== Mesocricetus auratus Gaa Lysosomal alpha-glucosidase [A0A1U7QAW0] ==

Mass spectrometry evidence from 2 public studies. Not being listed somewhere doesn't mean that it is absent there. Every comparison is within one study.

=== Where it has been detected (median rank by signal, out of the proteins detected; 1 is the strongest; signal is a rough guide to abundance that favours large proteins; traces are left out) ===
• inferior colliculus: rank 840 of 5000 (1 study)
• BHK-21 cells: rank 2800 of 7000 (1 study)

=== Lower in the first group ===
• hamster BHK-21 fibroblast cells | 4 °C cold exposure vs 37 °C | 1.4x (n=4)